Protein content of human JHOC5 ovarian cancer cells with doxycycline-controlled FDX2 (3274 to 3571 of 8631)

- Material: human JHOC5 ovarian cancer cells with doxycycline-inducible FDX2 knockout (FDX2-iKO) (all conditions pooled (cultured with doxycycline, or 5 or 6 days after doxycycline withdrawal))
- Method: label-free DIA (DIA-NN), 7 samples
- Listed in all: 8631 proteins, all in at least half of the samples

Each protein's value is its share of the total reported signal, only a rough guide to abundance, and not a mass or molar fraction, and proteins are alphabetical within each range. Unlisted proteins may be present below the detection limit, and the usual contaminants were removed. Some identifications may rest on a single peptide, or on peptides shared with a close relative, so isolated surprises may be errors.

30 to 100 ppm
- ABCB10
- ANKRD54
- APPL1
- ARFGEF1
- BCL2L13
- BCR
- CISD1
- DPF2
- DSE
- ERI3
- FGF2
- GIPC1
- GTF3C5
- HDDC2
- HTRA2
- HYPK
- ISG15
- LIG3
- RAMAC
- SCAMP4
- SLC29A1
- SUGP2
- TTC19
- VTI1B
- WDHD1
- XPOT

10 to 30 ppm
- ABT1
- ACOT8
- ADA
- ADNP
- ADPGK
- AGPAT5
- AIG1
- AK6
- APH1A
- APOBEC3C
- ARAF
- ARID1B
- ARK2N
- ARL13B
- ARL6IP4
- ARSD
- ASCC3
- ASH2L
- ATG16L1
- ATG5
- ATG7
- ATL2
- ATXN2
- BCL2L1
- BORCS5
- CA2
- CAMK4
- CAMSAP2
- CCDC124
- CCDC9
- CD40
- CD58
- CD82
- CDC42BPA
- CDK12
- CENPF
- CGAS
- CHD3
- CHMP4C
- CLP1
- CNOT3
- COMMD7
- COPS7B
- COPS8
- COX20
- COX6A1
- CRYZL1
- CSNK1E
- CST3
- DAB2
- DCUN1D1
- DDX10
- DDX31
- DDX49
- DDX51
- DENND10
- DHPS
- DIDO1
- DNAJB2
- DNAJB6
- DNAJC11
- DNAJC2
- DNPH1
- DNTTIP1
- DUS2
- ELP3
- EPS15L1
- ERC1
- ERCC6
- ERI1
- EXOC3
- FAM20B
- FAM83D
- FAM91A1
- FAR1
- FARP1
- FARS2
- FBXO22
- FBXO3
- FKBP8
- FNBP4
- GCFC2
- GEMIN4
- GGA2
- GINS1
- GINS4
- GPR89A/GPR89B
- GSK3B
- GTPBP6
- GYS1
- HBS1L
- HGFAC
- HSPA13
- IKBKE
- IKBKG
- INO80E
- INTS11
- IPO8
- IRF2BP2
- ISY1
- ITFG1
- ITGA5
- JAK1
- KIF22
- LARP7
- LARS2
- LDLR
- LIN7B
- LLGL1
- LNPEP
- LONP2
- LRCH3
- LYPLA2
- MACO1
- MAN1B1
- MAN2B1
- MAP2K1
- MAPRE2
- MARK2
- MCCC1
- MEAF6
- MED6
- METTL1
- METTL9
- MFSD10
- MINK1
- MOCOS
- MOXD1
- MRPS11
- MRPS18A
- MRPS33
- MTPAP
- MYO1E
- NCAM1
- NCBP3
- NCOR2
- NDFIP1
- NDUFAF7
- NDUFB11
- NECAP1
- NEU1
- NEURL4
- NME7
- NOB1
- NOP9
- NRBP1
- NUBP2
- NUDT16
- NUDT19
- NUS1
- NXN
- OSBP
- OVCA2
- PAAF1
- PARP10
- PCBP3
- PDK3
- PECR
- PEX16
- PGLS
- PHF3
- PHF8
- PHLDB2
- PINX1
- PLEKHA2
- PLP2
- PNPO
- POLR3C
- POMGNT1
- POU2F1
- PPM1F
- PPP3R1
- PPP6R3
- PRIM1
- PRKAB1
- PRKCA
- PSMB9
- PSME3IP1
- PSME4
- PTER
- PTPRM
- RAB27B
- RAB31
- RAB33B
- RABL6
- RAE1
- RBM15
- RBMXL1
- REPS1
- REXO4
- RHOB
- RIPK2
- RMND1
- RND3
- RPAP3
- RTN4IP1
- RUFY2
- RUNX2
- SDCBP
- SEC22A
- SETD1A
- SHANK2
- SHCBP1
- SHKBP1
- SHTN1
- SIN3A
- SLC25A16
- SLC35A2
- SLC39A10
- SLC39A8
- SLCO4A1
- SMARCA1
- SMARCB1
- SMARCC1
- SMG1
- SMURF2
- SMYD5
- SNAP29
- SNAPIN
- SNRNP27
- SNTB1
- SORBS3
- SORT1
- SP110
- SPDL1
- SPG21
- SRBD1
- SRXN1
- STRN
- STRN3
- STX16
- STX8
- STXBP1
- SVIP
- SWAP70
- TGOLN2
- THBS1
- TIMELESS
- TINAGL1
- TM7SF3
- TMBIM6
- TMEM9
- TNFAIP2
- TRIM47
- TTC4
- TUBGCP2
- UBA5
- UBE2G2
- UBE2Q1
- UBE2R2
- UCKL1
- UEVLD
- UFSP2
- URB2
- UTP11
- VANGL1
- VRK2
- VWA8
- WARS2
- YES1
- YIPF3
- YIPF6
- YKT6
- YTHDC2
- YTHDF1
- ZC3H7B
- ZFP36L1
- ZMYM4
- ZNF148
- ZNF706
- ZNF768
- ZW10